# Mus musculus Fgl1, Fibrinogen-like protein 1 [Q71KU9]

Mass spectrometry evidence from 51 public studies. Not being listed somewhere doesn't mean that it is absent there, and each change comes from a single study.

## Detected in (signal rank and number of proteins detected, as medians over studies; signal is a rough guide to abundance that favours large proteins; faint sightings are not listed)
  blood plasma (Mus musculus with Candida albicans)	#240 of 450 (1 study)
  blood serum	#310 of 660 (2 studies, 150 to 480)
  blood plasma	#460 of 840 (9 studies, middle half 260 to 530)
  synovial fluid	#810 of 2000 (1 study)
  urine	#680 of 1300 (2 studies, 400 to 970)
  cerebrospinal fluid	#1100 of 1900 (2 studies, 1000 to 1200)
  liver	#2700 of 5700 (28 studies, middle half 2200 to 3400)
  hepatocytes	#3000 of 7100 (2 studies, 1400 to 4500)

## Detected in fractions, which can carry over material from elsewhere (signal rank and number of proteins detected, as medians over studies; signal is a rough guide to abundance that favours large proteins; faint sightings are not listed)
  primary hepatocytes, culture medium	#170 of 2900 (1 study)
  liver, extracellular matrix	#460 of 2800 (1 study)

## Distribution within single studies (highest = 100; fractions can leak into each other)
  liver 100, brain 17, kidney 17

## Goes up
  Candida albicans infection vs naive, in TCRα-deficient mice — blood plasma of TCRα-deficient mice — quantified only in TCRα-/- infected (n=6)
  yeast infection (72 h) vs naive, in TCRα-knockout mice — blood plasma of 8-week-old TCRα-knockout mice — quantified only in TCRα-/- infected (n=6)
  rapamycin vs control — blood plasma of UM-HET3 mice — 1.6x (n=26)
  5 days after Trypanosoma brucei brucei infection vs before infection, in control Black mice — blood plasma of C57BL/6 (Black) mice — 10x (n=4)
  5 days after Trypanosoma brucei brucei infection vs before infection, in haptoglobin-knockout mice — blood plasma of haptoglobin-knockout mice — 7.9x (n=4)
  12 days after Trypanosoma brucei brucei infection vs before infection, in control Black mice — blood plasma of C57BL/6 (Black) mice — 2.3x (n=3)
  12 days after Trypanosoma brucei brucei infection vs before infection, in haptoglobin-knockout mice — blood plasma of haptoglobin-knockout mice — 3x (n=3)
  adenine-induced chronic kidney disease vs control diet, both vehicle-treated — blood serum of adult male C57BL/6JCrl mice — 3x (n=5)
  adenine-induced chronic kidney disease vs control diet, both vehicle-treated — tibial cortical bone of adult male C57BL/6JCrl mice with bone marrow removed — 4.6x (n=5)
  ischemia-reperfusion injury vs sham, both on methionine-deprived diet — kidney of male mice — quantified only in IRI Met-deprived (n=3)
  Apc/Smad4 intestinal cancer cachexia vs wild-type littermates, males — liver of C57BL/6N-background mice — 1.8x (n=2)
  SEKI melanoma xenograft cachexia vs tumour-free controls, females — liver of BALB/c nude mice — 1.6x (n=2)
  SEKI melanoma xenograft cachexia vs tumour-free controls, males — liver of BALB/c nude mice — 2.4x (n=2)
  CDAHFD vs regular chow — liver of mice — 1.8x (n=6)
  CCl4 vs olive oil control — liver of male C57BL/6 mice — 1.8x (n=3)
  hepatocyte Tsc1 knockout with RagA GTP vs wild type — livers of adult female mice after 24 h fasting — 1.4x (n=4)
  arachidonic acid-rich ARASCO oil diet vs standard HFFC diet, in Faah S268D knock-in mice — liver of adult mice fed a high-fat, high-fructose, high-cholesterol (HFFC) diet — 1.8x (n=7)
  high-fat diet vs normal chow diet — liver of mice — 1.9x (n=8)
  cerulein-induced acute pancreatitis vs sham — pancreas of mice — quantified only in AP (n=6)
  proximal tubule megalin deletion vs Cre-negative control, before cardiac arrest and CPR — 24 h urine collections from adult LRP2(fl/fl);apoE-Cre mice — 5.2x (n=2)

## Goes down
  Stab2 knockout vs wild type — blood plasma of mice — 4.4x (n=5)
  CGI-58 ASO vs control ASO, both on CDAHFD — liver of mice fed a choline-deficient, L-amino acid-defined, high-fat diet — 2.7x (n=6)
  NPLC0393 vs no NPLC0393, both with CCl4 — liver of male C57BL/6 mice — 1.8x (n=3)

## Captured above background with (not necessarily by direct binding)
  LysoTag (L+) lysosome IP vs control (L-) IP — lysosome immunoprecipitates from liver of adult mice — 68x (n=3)

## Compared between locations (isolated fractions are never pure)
  liver vs brain — Mus musculus — 5.8x higher (n=2)